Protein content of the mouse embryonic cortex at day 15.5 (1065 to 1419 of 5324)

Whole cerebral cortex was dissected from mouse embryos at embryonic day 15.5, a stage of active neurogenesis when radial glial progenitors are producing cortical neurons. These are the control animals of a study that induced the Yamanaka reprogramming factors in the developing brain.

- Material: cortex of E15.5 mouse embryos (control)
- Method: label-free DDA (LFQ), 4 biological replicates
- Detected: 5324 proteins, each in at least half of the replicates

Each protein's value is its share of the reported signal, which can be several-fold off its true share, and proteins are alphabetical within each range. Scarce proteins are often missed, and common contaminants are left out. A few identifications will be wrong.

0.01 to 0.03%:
Gene	Accession	Name
Abcf1	Q6P542	ATP-binding cassette sub-family F member 1
Abcf2	Q99LE6	ATP-binding cassette sub-family F member 2
Acaca	Q5SWU9	Acetyl-CoA carboxylase 1
Acad9	Q8JZN5	Complex I assembly factor ACAD9, mitochondrial
Actn1	Q7TPR4	Alpha-actinin-1
Acyp1	P56376	Acylphosphatase-1
Adk	P55264	Adenosine kinase
Afdn	Q9QZQ1	Afadin
Agfg1	Q8K2K6	Arf-GAP domain and FG repeat-containing protein 1
Ahsg	P29699	Alpha-2-HS-glycoprotein
Akr1b1	P45376	Aldo-keto reductase family 1 member B1
Akr7a2	Q8CG76	Aflatoxin B1 aldehyde reductase member 2
Alad	P10518	Delta-aminolevulinic acid dehydratase
Aldh18a1	Q9Z110	Delta-1-pyrroline-5-carboxylate synthase
Aldh6a1	Q9EQ20	Methylmalonate-semialdehyde/malonate-semialdehyde dehydrogenase [acylating], mitochondrial
Alg2	Q9DBE8	Alpha-1,3/1,6-mannosyltransferase ALG2
Ankfy1	Q810B6	Rabankyrin-5
Ap2s1	P62743	AP-2 complex subunit sigma
Ap3d1	O54774	AP-3 complex subunit delta-1
Apoa1	Q00623	Apolipoprotein A-I
Arf4	P61750	ADP-ribosylation factor 4
Arf5	P84084	ADP-ribosylation factor 5
Arglu1	Q3UL36	Arginine and glutamate-rich protein 1
Arhgef2	Q60875	Rho guanine nucleotide exchange factor 2
Arhgef7	Q9ES28	Rho guanine nucleotide exchange factor 7
Arl6ip1	Q9JKW0	ADP-ribosylation factor-like protein 6-interacting protein 1
Arl6ip5	Q8R5J9	PRA1 family protein 3
Arl8a	Q8VEH3	ADP-ribosylation factor-like protein 8A
Arpc5l	Q9D898	Actin-related protein 2/3 complex subunit 5-like protein
Arpp19	P56212	cAMP-regulated phosphoprotein 19
Arvcf	P98203	Splicing regulator ARVCF
Atp5mf	P56135	ATP synthase F(0) complex subunit f, mitochondrial
Atp6v1e1	P50518	V-type proton ATPase subunit E 1
Atp6v1f	Q9D1K2	V-type proton ATPase subunit F
Atxn2l	Q7TQH0	Ataxin-2-like protein
Axdnd1	Q3UZ57	Axonemal dynein light chain domain-containing protein 1
Bcas2	Q9D287	Pre-mRNA-splicing factor SPF27
Ca2	P00920	Carbonic anhydrase 2
Cadm1	Q8R5M8	Cell adhesion molecule 1
Cadm4	Q8R464	Cell adhesion molecule 4
Camk2b	P28652	Calcium/calmodulin-dependent protein kinase type II subunit beta
Capns1	O88456	Calpain small subunit 1
Capza2	P47754	F-actin-capping protein subunit alpha-2
Carm1	Q9WVG6	Histone-arginine methyltransferase CARM1
Cars1	Q9ER72	Cysteine--tRNA ligase, cytoplasmic
Cask	O70589	Peripheral plasma membrane protein CASK
Cat	P24270	Catalase
Cdc26	Q99JP4	Anaphase-promoting complex subunit CDC26
Cdkn1b	P46414	Cyclin-dependent kinase inhibitor 1B
Chchd2	Q9D1L0	Coiled-coil-helix-coiled-coil-helix domain-containing protein 2
Chchd3	Q9CRB9	MICOS complex subunit Mic19
Chd4	Q6PDQ2	Chromodomain-helicase-DNA-binding protein 4
Chmp4b	Q9D8B3	Charged multivesicular body protein 4b
Chmp5	Q9D7S9	Charged multivesicular body protein 5
Cisd1	Q91WS0	CDGSH iron-sulfur domain-containing protein 1
Cisd3	B1AR13	CDGSH iron-sulfur domain-containing protein 3, mitochondrial
Ckap5	A2AGT5	Cytoskeleton-associated protein 5
Cks2	P56390	Cyclin-dependent kinases regulatory subunit 2
Clasp2	Q8BRT1	CLIP-associating protein 2
Clint1	Q99KN9	Clathrin interactor 1
Clip2	Q9Z0H8	CAP-Gly domain-containing linker protein 2
Clns1a	Q61189	Methylosome subunit pICln
Clpp	O88696	ATP-dependent Clp protease proteolytic subunit, mitochondrial
Copb2	O55029	Coatomer subunit beta'
Copg2	Q9QXK3	Coatomer subunit gamma-2
Coro1a	O89053	Coronin-1A
Coro1b	Q9WUM3	Coronin-1B
Cox7a2	P48771	Cytochrome c oxidase subunit 7A2, mitochondrial
Cplx2	P84086	Complexin-2
Cpne1	Q8C166	Copine-1
Crk	Q64010	Adapter molecule crk
Cstf3	Q99LI7	Cleavage stimulation factor subunit 3
Ctps1	P70698	CTP synthase 1
Ctsb	P10605	Cathepsin B
Cyfip1	Q7TMB8	Cytoplasmic FMR1-interacting protein 1
Cyria	Q8BHZ0	CYFIP-related Rac1 interactor A
Czib	Q8BHG2	CXXC motif containing zinc binding protein
Dctn4	Q8CBY8	Dynactin subunit 4
Ddx42	Q810A7	ATP-dependent RNA helicase DDX42
Ddx46	Q569Z5	Probable ATP-dependent RNA helicase DDX46
Dhfr	P00375	Dihydrofolate reductase
Dlat	Q8BMF4	Dihydrolipoyllysine-residue acetyltransferase component of pyruvate dehydrogenase complex, mitochondrial
Dlst	Q9D2G2	Dihydrolipoyllysine-residue succinyltransferase component of 2-oxoglutarate dehydrogenase complex, mitochondrial
Dnajc8	Q6NZB0	DnaJ homolog subfamily C member 8
Dnajc9	Q91WN1	DnaJ homolog subfamily C member 9
Dnm2	P39054	Dynamin-2
Dnph1	Q80VJ3	5-hydroxymethyl-dUMP N-hydrolase
Dock7	Q8R1A4	Dedicator of cytokinesis protein 7
Dpp3	Q99KK7	Dipeptidyl peptidase 3
Drg2	Q9QXB9	Developmentally-regulated GTP-binding protein 2
Echs1	Q8BH95	Enoyl-CoA hydratase, mitochondrial
Eci1	P42125	Enoyl-CoA delta isomerase 1, mitochondrial
Edc4	Q3UJB9	Enhancer of mRNA-decapping protein 4
Edf1	Q9JMG1	Endothelial differentiation-related factor 1
Efhd2	Q9D8Y0	EF-hand domain-containing protein D2
Eif3d	O70194	Eukaryotic translation initiation factor 3 subunit D
Eif3e	P60229	Eukaryotic translation initiation factor 3 subunit E
Eif3j1/Eif3j2	Q3UGC7	Eukaryotic translation initiation factor 3 subunit J-A
Eif4g2	Q62448	Eukaryotic translation initiation factor 4 gamma 2
Eif6	O55135	Eukaryotic translation initiation factor 6
Elavl1	P70372	ELAV-like protein 1
Elavl2	Q60899	ELAV-like protein 2
Elmo1	Q8BPU7	Engulfment and cell motility protein 1
Emsy	Q8BMB0	BRCA2-interacting transcriptional repressor EMSY
Enah	Q03173	Protein enabled homolog
Epb41l1	Q9Z2H5	Band 4.1-like protein 1
Ergic1	Q9DC16	Endoplasmic reticulum-Golgi intermediate compartment protein 1
Faf2	Q3TDN2	FAS-associated factor 2
Fkbp2	P45878	Peptidyl-prolyl cis-trans isomerase FKBP2
Fkbpl	O35450	FK506-binding protein-like
Flnb	Q80X90	Filamin-B
Fmr1	P35922	Fragile X messenger ribonucleoprotein 1
Fnbp1l	Q8K012	Formin-binding protein 1-like
Foxg1	Q60987	Forkhead box protein G1
Fubp3	Q3TIX6	Far upstream element (FUSE) binding protein 3
Fxr1	Q61584	RNA-binding protein FXR1
Fxyd6	Q9D164	FXYD domain-containing ion transport regulator 6
Gatd1	Q8BFQ8	Glutamine amidotransferase-like class 1 domain-containing protein 1
Gdpd1	Q9CRY7	Lysophospholipase D GDPD1
Get3	O54984	ATPase GET3
Glg1	Q61543	Golgi apparatus protein 1
Gna11	P21278	Guanine nucleotide-binding protein subunit alpha-11
Gorasp2	Q99JX3	Golgi reassembly-stacking protein 2
Gpc1	Q9QZF2	Glypican-1
Gpd2	Q64521	Glycerol-3-phosphate dehydrogenase, mitochondrial
Grb2	Q60631	Growth factor receptor-bound protein 2
Grpel1	Q99LP6	GrpE protein homolog 1, mitochondrial
Gstm1	P10649	Glutathione S-transferase Mu 1
Gtf2i	Q9ESZ8	General transcription factor II-I
Hdgfl3	Q9JMG7	Hepatoma-derived growth factor-related protein 3
Hdlbp	Q8VDJ3	Vigilin
Hk1	P17710	Hexokinase-1
Hmbs	P22907	Porphobilinogen deaminase
Hmgn1	P18608	Non-histone chromosomal protein HMG-14
Hmgn2	P09602	Non-histone chromosomal protein HMG-17
Hnrnpc	Q9Z204	Heterogeneous nuclear ribonucleoproteins C1/C2
Hnrnph2	P70333	Heterogeneous nuclear ribonucleoprotein H2
Hprt1	P00493	Hypoxanthine-guanine phosphoribosyltransferase
Iars1	Q8BU30	Isoleucine--tRNA ligase, cytoplasmic
Idh3b	Q91VA7	Isocitrate dehydrogenase
Igf1r	Q60751	Insulin-like growth factor 1 receptor
Igkc	P01837	Immunoglobulin kappa constant
Ipo4	Q8VI75	Importin-4
Isoc2a	P85094	Isochorismatase domain-containing protein 2A
Itgb1	P09055	Integrin beta-1
Ivd	Q9JHI5	Isovaleryl-CoA dehydrogenase, mitochondrial
Ivns1abp	Q920Q8	Influenza virus NS1A-binding protein homolog
Kdm1a	Q6ZQ88	Lysine-specific histone demethylase 1A
Kgd4	Q9CQX8	Alpha-ketoglutarate dehydrogenase component 4
Klc2	O88448	Kinesin light chain 2
Klc4	Q9DBS5	Kinesin light chain 4
Kpna6	O35345	Importin subunit alpha-7
Lamtor1	Q9CQ22	Ragulator complex protein LAMTOR1
Lap3	Q9CPY7	Cytosol aminopeptidase
Lars1	Q8BMJ2	Leucine--tRNA ligase, cytoplasmic
Lcmt1	A0A0U1RNF2	Leucine carboxyl methyltransferase 1
Letm1	Q9Z2I0	Mitochondrial proton/calcium exchanger protein
Lrrc49	Q91YK0	Leucine-rich repeat-containing protein 49
Lsm12	Q9D0R8	Protein LSM12
Lsm14a	Q8K2F8	Protein LSM14 homolog A
Lsm3	P62311	U6 snRNA-associated Sm-like protein LSm3
Lsm4	Q9QXA5	U6 snRNA-associated Sm-like protein LSm4
Lsm6	P62313	U6 snRNA-associated Sm-like protein LSm6
Lsm8	Q6ZWM4	U6 snRNA-associated Sm-like protein LSm8
Lypla2	Q9WTL7	Acyl-protein thioesterase 2
Lzic	Q8K3C3	Protein LZIC
Macf1	F7ACR9	Actin cross-linking family 7
Magi1	Q6RHR9	Membrane-associated guanylate kinase, WW and PDZ domain-containing protein 1
Map1s	Q8C052	Microtubule-associated protein 1S
Map2k6	P70236	Dual specificity mitogen-activated protein kinase kinase 6
Map7d1	A2AJI0	MAP7 domain-containing protein 1
Mapre2	Q8R001	Microtubule-associated protein RP/EB family member 2
Mbd3	Q9Z2D8	Methyl-CpG-binding domain protein 3
Mdp1	Q9D967	Magnesium-dependent phosphatase 1
Metap1	Q8BP48	Methionine aminopeptidase 1
Mmgt1	Q8K273	ER membrane protein complex subunit 5
Mms19	Q9D071	MMS19 nucleotide excision repair protein homolog
Msh2	P43247	DNA mismatch repair protein Msh2
Mt1	P02802	Metallothionein-1
Mtco1	P00397	Cytochrome c oxidase subunit 1
Mtdh	Q80WJ7	Protein LYRIC
Mtrex	Q9CZU3	Exosome RNA helicase MTR4
Mybbp1a	Q7TPV4	Myb-binding protein 1A
Myl1/Myl3	P05977	Myosin light chain 1/3, skeletal muscle isoform
Myo1b	P46735	Unconventional myosin-Ib
Naa15	Q80UM3	N-alpha-acetyltransferase 15, NatA auxiliary subunit
Naa50	Q6PGB6	N-alpha-acetyltransferase 50
Nae1	Q8VBW6	NEDD8-activating enzyme E1 regulatory subunit
Nars1	Q8BP47	Asparagine--tRNA ligase, cytoplasmic
Nbea	Q9EPN1	Neurobeachin
Ncapd2	Q8K2Z4	Condensin complex subunit 1
Ncbp1	Q3UYV9	Nuclear cap-binding protein subunit 1
Ndrg2	Q9QYG0	Protein NDRG2
Ndrg3	Q9QYF9	Protein NDRG3
Ndufa2	Q9CQ75	NADH dehydrogenase [ubiquinone] 1 alpha subcomplex subunit 2
Ndufa6	Q9CQZ5	NADH dehydrogenase [ubiquinone] 1 alpha subcomplex subunit 6
Ndufa9	Q9DC69	NADH dehydrogenase [ubiquinone] 1 alpha subcomplex subunit 9, mitochondrial
Ndufb4	Q9CQC7	NADH dehydrogenase [ubiquinone] 1 beta subcomplex subunit 4
Ndufb8	Q9D6J5	NADH dehydrogenase [ubiquinone] 1 beta subcomplex subunit 8, mitochondrial
Ndufc2	Q9CQ54	NADH dehydrogenase [ubiquinone] 1 subunit C2
Ndufs1	Q91VD9	NADH-ubiquinone oxidoreductase 75 kDa subunit, mitochondrial
Ndufs3	Q9DCT2	NADH dehydrogenase [ubiquinone] iron-sulfur protein 3, mitochondrial
Ndufs6	P52503	NADH dehydrogenase [ubiquinone] iron-sulfur protein 6, mitochondrial
Neo1	P97798	Neogenin
Nipsnap1	O55125	Protein NipSnap homolog 1
Nomo1	Q6GQT9	BOS complex subunit NOMO1
Npc2	Q9Z0J0	NPC intracellular cholesterol transporter 2
Nptn	P97300	Neuroplastin
Nt5c	Q9JM14	5'(3')-deoxyribonucleotidase, cytosolic type
Nucb1	Q02819	Nucleobindin-1
Nup133	Q8R0G9	Nuclear pore complex protein Nup133
Nup153	E9Q3G8	Nuclear pore complex protein Nup153
Nup210	Q9QY81	Nuclear pore membrane glycoprotein 210
Nup50	Q9JIH2	Nuclear pore complex protein Nup50
Ogfr	Q99PG2	Opioid growth factor receptor
Osgep	Q8BWU5	tRNA N6-adenosine threonylcarbamoyltransferase
Paip1	F6Y616	Polyadenylate-binding protein-interacting protein 1
Pak1	O88643	Serine/threonine-protein kinase PAK 1
Pbx1	P41778	Pre-B-cell leukemia transcription factor 1
Pc	Q05920	Pyruvate carboxylase, mitochondrial
Pcnp	Q6P8I4	PEST proteolytic signal-containing nuclear protein
Pdcd4	Q61823	Programmed cell death protein 4
Pdcd6	P12815	Programmed cell death protein 6
Pdha1	P35486	Pyruvate dehydrogenase E1 component subunit alpha, somatic form, mitochondrial
Pdhb	Q9D051	Pyruvate dehydrogenase E1 component subunit beta, mitochondrial
Pfkl	P12382	ATP-dependent 6-phosphofructokinase, liver type
Pgap1	Q3UUQ7	GPI inositol-deacylase
Phf21b	Q8C966	PHD finger protein 21B
Pitpna	P53810	Phosphatidylinositol transfer protein alpha isoform
Pitpnb	P53811	Phosphatidylinositol transfer protein beta isoform
Pkn1	P70268	Serine/threonine-protein kinase N1
Plcg1	Q62077	1-phosphatidylinositol 4,5-bisphosphate phosphodiesterase gamma-1
Plxnb2	B2RXS4	Plexin-B2
Por	P37040	NADPH--cytochrome P450 reductase
Ppp1r9b	Q6R891	Neurabin-2
Ppp2r1b	Q7TNP2	Serine/threonine-protein phosphatase 2A 65 kDa regulatory subunit A beta isoform
Ppp2r5d	Q7TNL5	Serine/threonine-protein phosphatase 2A 56 kDa regulatory subunit
Ppp6c	Q9CQR6	Serine/threonine-protein phosphatase 6 catalytic subunit
Praf2	Q9JIG8	PRA1 family protein 2
Prep	Q9QUR6	Prolyl endopeptidase
Prkar1a	Q9DBC7	cAMP-dependent protein kinase type I-alpha regulatory subunit
Prrc2a	Q7TSC1	Protein PRRC2A
Prrc2c	Q3TLH4	Protein PRRC2C
Psip1	Q99JF8	PC4 and SFRS1-interacting protein
Psmd5	Q8BJY1	26S proteasome non-ATPase regulatory subunit 5
Psmd9	Q9CR00	26S proteasome non-ATPase regulatory subunit 9
Pycr2	Q922Q4	Pyrroline-5-carboxylate reductase 2
Qki	Q9QYS9	KH domain-containing RNA-binding protein QKI
Rab18	P35293	Ras-related protein Rab-18
Rab5c	P35278	Ras-related protein Rab-5C
Rabgap1	A2AWA9	Rab GTPase-activating protein 1
Rala	P63321	Ras-related protein Ral-A
Ranbp3	Q9CT10	Ran-binding protein 3
Rbbp9	O88851	Serine hydrolase RBBP9
Rbm39	Q8VH51	RNA-binding protein 39
Rbm8a	Q9CWZ3	RNA-binding protein 8A
Rcn1	Q05186	Reticulocalbin-1
Reep2	Q8VCD6	Receptor expression-enhancing protein 2
Rfc4	Q99J62	Replication factor C subunit 4
Rhob	P62746	Rho-related GTP-binding protein RhoB
Rnf126	Q91YL2	E3 ubiquitin-protein ligase RNF126
Rps27l	Q6ZWY3	Small ribosomal subunit protein eS27-like
RtcA	Q9D7H3	RNA 3'-terminal phosphate cyclase
Rtn1	Q8K0T0	Reticulon-1
Samhd1	Q60710	Deoxynucleoside triphosphate triphosphohydrolase SAMHD1
Scarb2	O35114	Lysosome membrane protein 2
Scp2	P32020	Sterol carrier protein 2
Sec13	Q9D1M0	Protein SEC13 homolog
Sec23a	Q01405	Protein transport protein Sec23A
Sec31a	Q3UPL0	Protein transport protein Sec31A
Selenof	Q9ERR7	Selenoprotein F
Selenoh	Q3UQA7	Selenoprotein H
Septin5	Q9Z2Q6	Septin-5
Septin9	Q80UG5	Septin-9
Sf3a2	Q62203	Splicing factor 3A subunit 2
Sh3bgrl	Q9JJU8	Adapter Sh3bgrl
Sh3gl1	Q62419	Endophilin-A2
Shmt1	P50431	Serine hydroxymethyltransferase, cytosolic
Skp1	Q9WTX5	S-phase kinase-associated protein 1
Slc1a3	P56564	Excitatory amino acid transporter 1
Slc25a12	Q8BH59	Electrogenic aspartate/glutamate antiporter SLC25A12, mitochondrial
Smarca4	Q3TKT4	SWI/SNF-related matrix-associated actin-dependent regulator of chromatin subfamily A member 4
Smarcad1	Q04692	SWI/SNF-related matrix-associated actin-dependent regulator of chromatin subfamily A containing DEAD/H box 1
Smarcb1	Q9Z0H3	SWI/SNF-related matrix-associated actin-dependent regulator of chromatin subfamily B member 1
Smarce1	O54941	SWI/SNF-related matrix-associated actin-dependent regulator of chromatin subfamily E member 1
Smc2	Q8CG48	Structural maintenance of chromosomes protein 2
Snap91	Q61548	Clathrin coat assembly protein AP180
Snca	O55042	Alpha-synuclein
Snrnp40	Q6PE01	U5 small nuclear ribonucleoprotein 40 kDa protein
Snrpa	Q62189	U1 small nuclear ribonucleoprotein A
Snrpb2	Q9CQI7	U2 small nuclear ribonucleoprotein B''
Snrpd2	P62317	Small nuclear ribonucleoprotein Sm D2
Snrpf	P62307	Small nuclear ribonucleoprotein F
Snx12	O70493	Sorting nexin-12
Snx6	Q6P8X1	Sorting nexin-6
Sox2	P48432	Transcription factor SOX-2
Sox5	P35710	Transcription factor SOX-5
Spcs1	Q9D958	Signal peptidase complex subunit 1
Sptbn1	Q62261	Spectrin beta chain, non-erythrocytic 1
Sptbn2	Q68FG2	Spectrin beta chain
Srm	Q64674	Spermidine synthase
Srrm2	Q8BTI8	Serine/arginine repetitive matrix protein 2
Srsf10	Q9R0U0	Serine/arginine-rich splicing factor 10
Srsf6	Q3TWW8	Serine/arginine-rich splicing factor 6
Stam	P70297	Signal transducing adapter molecule 1
Stub1	Q9WUD1	E3 ubiquitin-protein ligase CHIP
Stx12	Q9ER00	Syntaxin-12
Syne1	Q6ZWR6	Nesprin-1
Tango2	P54797	Transport and Golgi organization 2 homolog
Tbcb	Q9D1E6	Tubulin-folding cofactor B
Tcf4	Q60722	Transcription factor 4
Tecr	Q9CY27	Very-long-chain enoyl-CoA reductase
Thop1	Q8C1A5	Thimet oligopeptidase
Tiprl	Q8BH58	TIP41-like protein
Tmod2	Q9JKK7	Tropomodulin-2
Tmsb15l	Q8C0W0	Thymosin beta 15b like
Tmx2	Q9D710	Thioredoxin-related transmembrane protein 2
Tmx4	Q8C0L0	Thioredoxin-related transmembrane protein 4
Tomm34	Q9CYG7	Mitochondrial import receptor subunit TOM34
Top1	Q04750	DNA topoisomerase 1
Tra2b	P62996	Transformer-2 protein homolog beta
Trappc3	O55013	Trafficking protein particle complex subunit 3
Tsc22d1	P62500	TSC22 domain family protein 1
Tubb1	A2AQ07	Tubulin beta-1 chain
Twf1	Q91YR1	Twinfilin-1
Txndc5	Q91W90	Thioredoxin domain-containing protein 5
Tyms	P07607	Thymidylate synthase
Uba3	Q8C878	NEDD8-activating enzyme E1 catalytic subunit
Ubap2	Q91VX2	Ubiquitin-associated protein 2
Ube2d1	P61080	Ubiquitin-conjugating enzyme E2 D1
Ube2o	Q6ZPJ3	(E3-independent) E2 ubiquitin-conjugating enzyme UBE2O
Ube2v2	Q9D2M8	Ubiquitin-conjugating enzyme E2 variant 2
Ube3a	O08759	Ubiquitin-protein ligase E3A
Ubr4	A2AN08	E3 ubiquitin-protein ligase UBR4
Ufc1	Q9CR09	Ubiquitin-fold modifier-conjugating enzyme 1
Umps	P13439	Uridine 5'-monophosphate synthase
Uqcrq	Q9CQ69	Cytochrome b-c1 complex subunit 8
Uso1	Q9Z1Z0	General vesicular transport factor p115
Usp14	Q9JMA1	Ubiquitin carboxyl-terminal hydrolase 14
Usp19	Q3UJD6	Ubiquitin carboxyl-terminal hydrolase 19
Usp47	Q8BY87	Ubiquitin carboxyl-terminal hydrolase 47
Vps35	Q9EQH3	Vacuolar protein sorting-associated protein 35
Vps4b	P46467	Vacuolar protein sorting-associated protein 4B
Wdr47	Q8CGF6	WD repeat-containing protein 47
Wdr5	P61965	WD repeat-containing protein 5
Xpo5	Q924C1	Exportin-5
Xrn2	Q9DBR1	5'-3' exoribonuclease 2
Yars1	Q91WQ3	Tyrosine--tRNA ligase, cytoplasmic
Zbtb18	Q9WUK6	Zinc finger and BTB domain-containing protein 18
Zc3h15	Q3TIV5	Zinc finger CCCH domain-containing protein 15
Zc3hav1l	Q8BFR1	Zinc finger CCCH-type antiviral protein 1-like
Zfp41	Q02526	Zinc finger protein 41
Znf22	Q9ERU3	Zinc finger protein 22
Znf706	Q9D115	Zinc finger protein 706
Zng1	Q8VEH6	Zinc-regulated GTPase metalloprotein activator 1